**ndh-3, NADH-ubiquinone oxidoreductase chain 3 in Neurospora crassa**

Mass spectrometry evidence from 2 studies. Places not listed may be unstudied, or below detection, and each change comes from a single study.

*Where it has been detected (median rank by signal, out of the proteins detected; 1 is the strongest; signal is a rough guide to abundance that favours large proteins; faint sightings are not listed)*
cultured cells	#1600 of 2800 (1 study)
mycelium	#2100 of 3600 (1 study)
conidia	#2400 of 3600 (1 study)